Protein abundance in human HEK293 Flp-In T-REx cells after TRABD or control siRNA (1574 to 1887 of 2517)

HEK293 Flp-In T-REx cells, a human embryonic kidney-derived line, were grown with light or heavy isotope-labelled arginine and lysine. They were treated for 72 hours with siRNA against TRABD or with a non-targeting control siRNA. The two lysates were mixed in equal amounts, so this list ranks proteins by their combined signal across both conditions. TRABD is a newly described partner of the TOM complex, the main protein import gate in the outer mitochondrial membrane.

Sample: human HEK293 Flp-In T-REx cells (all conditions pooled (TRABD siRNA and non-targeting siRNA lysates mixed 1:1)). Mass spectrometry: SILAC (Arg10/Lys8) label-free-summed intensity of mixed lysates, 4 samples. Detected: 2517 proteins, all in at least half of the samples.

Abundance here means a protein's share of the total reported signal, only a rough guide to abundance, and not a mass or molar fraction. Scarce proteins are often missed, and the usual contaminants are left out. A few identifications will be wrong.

Gene name	Share (ppm)	Seen in
HNRNPD	36	4/4
DDX24	36	4/4
GINS3	36	4/4
TXLNG	36	4/4
STAG2	36	4/4
COA6	36	4/4
CLPTM1L	36	4/4
MRI1	36	4/4
AGL	36	4/4
SKIC2	36	4/4
MMS19	35	4/4
UCK2	35	4/4
UBFD1	35	4/4
PEG10	35	4/4
METAP1	35	4/4
FAM50A/FAM50B	35	4/4
PPP1R7	35	4/4
CAST	35	3/4
RHOT2	35	4/4
UBE2A	35	3/4
P4HA1	35	4/4
WDR5	35	4/4
MON2	35	4/4
UTP4	35	4/4
KRI1	35	4/4
SNX12	34	4/4
FAM162A	34	4/4
MPI	34	4/4
AP3S1	34	4/4
GALK1	34	4/4
TMEM205	34	4/4
NCLN	34	4/4
HDDC2	34	4/4
PPP6C	34	4/4
DCXR	34	4/4
EXOSC2	34	4/4
TSFM	34	4/4
MTX1	34	4/4
PPP3CA	34	4/4
RAD23A	33	4/4
NUP85	33	4/4
POLR2A	33	4/4
PEF1	33	4/4
ACADSB	33	4/4
CTNND1	33	4/4
SART3	33	4/4
PLS1	33	3/4
IDI1	33	4/4
HDGFL2	33	4/4
PLIN3	33	4/4
SPART	33	4/4
MT1G	33	4/4
MRPS31	33	4/4
CYFIP1	33	4/4
RPS6KA3/RPS6KA1	33	4/4
NPLOC4	33	4/4
SRP19	33	4/4
KIF4A/KIF4B	32	4/4
PRPS2	32	4/4
PDCD10	32	4/4
NUP88	32	4/4
SRSF5	32	4/4
SUPV3L1	32	4/4
ESYT1	32	4/4
SKIC8	32	4/4
RACGAP1	32	4/4
RAP1B/RAP1BL	32	4/4
KDM1A	32	4/4
GATAD2B	32	4/4
DDRGK1	32	4/4
NDUFS5	32	4/4
JUP	32	4/4
ZC3H11A	32	4/4
CAPN1	32	4/4
GNAI3	32	3/4
PPIL1	31	4/4
UBQLN2	31	4/4
TMEM167A	31	4/4
TTC1	31	4/4
RFC3	31	4/4
KPNA4	31	4/4
TJP1	31	4/4
LARP1	31	4/4
KIF2C	31	4/4
DNAJC2	31	4/4
PDCL3	31	4/4
AAMP	31	4/4
ATP5IF1	31	3/4
TBCD	30	4/4
TRIR	30	4/4
NCAPH	30	4/4
PLK1	30	4/4
LYAR	30	4/4
DOLPP1	30	4/4
NGDN	30	4/4
GK/GK3	30	4/4
KRR1	30	4/4
IGF2BP2	30	3/4
SAFB	30	4/4
ARPC1B	30	4/4
RNASEH2A	30	4/4
SCAMP2	30	4/4
ZW10	30	3/4
MAPRE2	30	3/4
MRPL10	30	4/4
MAVS	30	4/4
CPSF2	30	4/4
NT5DC1	29	4/4
SAP18	29	4/4
DDX56	29	4/4
DNAJA3	29	4/4
EXOSC8	29	4/4
P3H1	29	4/4
MDN1	29	4/4
FKBP5	29	4/4
DDX39A	29	4/4
BROX	29	4/4
TOR1AIP1	29	4/4
CTBP2	29	4/4
APEH	29	4/4
RPAP3	29	3/4
RBM34	29	4/4
NKRF	28	4/4
DCUN1D1	28	4/4
PTPN1	28	4/4
NOSIP	28	4/4
TUBG1/TUBG2	28	4/4
NCKAP1	28	3/4
PRKAR2A	28	4/4
DCAF7	28	4/4
CCL21/PODXL	28	3/4
TOP2B	28	4/4
STT3B	28	4/4
CARS1	28	4/4
DRG2	28	4/4
SOD2	28	4/4
MRPL49	27	3/4
THOC5	27	4/4
ARF1	27	4/4
POLD1	27	4/4
PRPF38A	27	4/4
GOLPH3	27	4/4
MYO1B	27	4/4
VAC14	27	2/4
TACO1	27	4/4
EMC2	27	4/4
YWHAB	27	4/4
CDV3	27	4/4
OGFOD1	27	4/4
CAMK2B/CAMK2D	27	4/4
PPP1R2/PPP1R2B	27	3/4
NSA2	27	4/4
GINS4	27	3/4
SAR1B	27	3/4
ATL2	27	4/4
CUL3	27	4/4
IARS2	27	4/4
WBP2	26	3/4
MRPS18B	26	4/4
CNOT9	26	4/4
ARFGAP1	26	4/4
DCUN1D5	26	4/4
ITGB1	26	4/4
NUP35	26	4/4
AP2A2	26	4/4
MRPL14	26	4/4
UBL4A	26	4/4
PLOD1	26	4/4
SEC16A	26	4/4
PHIP	26	4/4
CWF19L1	26	4/4
PPME1	26	4/4
ARPC5L	26	4/4
S100A13	26	4/4
COQ8A	26	4/4
DIMT1	26	4/4
CD59	26	4/4
CHP1	26	4/4
MTX2	26	4/4
GPKOW	26	4/4
MRPS22	26	3/4
PAF1	26	4/4
CTNNBL1	26	4/4
TBRG4	26	4/4
BCAT1	26	4/4
FERMT2	25	3/4
CELF1	25	3/4
TOR1A	25	4/4
OCIAD1	25	4/4
PPIL4	25	4/4
ELMOD2	25	3/4
NOL7	25	4/4
PTRHD1	25	4/4
CISD2	25	4/4
CD2AP	25	4/4
SDHC	25	4/4
ENSA	25	3/4
COASY	25	4/4
PRKACA	25	3/4
ATPAF1	25	4/4
RBM22	25	4/4
PEA15	25	3/4
EXOSC3	25	3/4
CORO1B	24	4/4
PLEC	24	3/4
MRPL4	24	4/4
EIF2B2	24	4/4
SLC38A1	24	4/4
SNAP29	24	4/4
YY1/YY2/ZFP42	24	3/4
SART1	24	4/4
CHLSN	24	4/4
MRPL46	24	4/4
M6PR	24	3/4
ATP6AP1	24	4/4
H2AX	24	3/4
FAM98A	24	4/4
OXSR1	24	4/4
CLPP	24	4/4
CSTF1	24	4/4
AASDHPPT	24	4/4
TRAPPC5	24	4/4
JMJD6	24	4/4
SEPTIN7	24	4/4
HMOX2	24	3/4
MRPS17	23	4/4
RBM10	23	4/4
CDC73	23	4/4
RHEB	23	3/4
QNG1	23	3/4
RBM17	23	4/4
EIF2B3	23	4/4
MACROH2A2	23	4/4
GLG1	23	4/4
ARF6	23	3/4
APOBEC3C	23	4/4
TSNAX	23	4/4
RSU1	23	4/4
H1-0	23	4/4
QTRT1	23	3/4
PRRC2A	23	4/4
EHD4	23	3/4
SNAP23	23	4/4
MRPL23	23	3/4
MCCC2	23	3/4
RRP15	23	4/4
SSR4	23	4/4
ANXA3	23	4/4
RIC8A	23	4/4
HEXIM1	23	4/4
CBS	23	4/4
GNG5/GNG5B	22	4/4
EEF1A2	22	4/4
OXA1L	22	4/4
CUL4B	22	4/4
POLA2	22	4/4
DDX42	22	4/4
PYCR2	22	4/4
IVD	22	4/4
ERI1	22	4/4
SCRN1	22	4/4
EIF4G3	22	4/4
POLR2H	22	4/4
LIN28B	22	4/4
NUBP1	22	4/4
MRPL37	22	3/4
TNPO2	22	4/4
BTAF1	22	4/4
NDUFS6	22	4/4
LRRC41	22	4/4
SCAF4	22	4/4
VAMP8	22	3/4
UFD1	22	3/4
AURKB	22	4/4
NHLRC2	21	4/4
NOLC1	21	4/4
SSU72	21	4/4
HMGA2	21	4/4
ARGLU1	21	3/4
LGALS3	21	4/4
TFCP2	21	4/4
MMTAG2	21	4/4
LTN1	21	4/4
IFT25	21	3/4
UROD	21	4/4
ARIH1	21	4/4
SLC39A14	21	4/4
RIF1	21	4/4
PRP4K	21	3/4
RAB1B	21	3/4
RNASEH2C	21	4/4
NDUFV1	21	3/4
IRF2BP1	21	2/4
DDI2	21	4/4
MRPL21	21	4/4
MRPS7	21	4/4
ECD	21	3/4
PPP1R14B/LIMK2	20	3/4
REXO2	20	4/4
THOC6	20	4/4
NLN	20	4/4
ATP6V0D1	20	3/4
MKRN2	20	4/4
MRPS28	20	3/4
PITHD1	20	4/4
OSBP	20	4/4
HEXA	20	3/4
PCM1	20	4/4
MRPS35	20	4/4
ELP1	20	4/4
LRWD1	20	4/4
PDRG1	20	4/4
GNAI2	20	4/4
LUC7L	20	4/4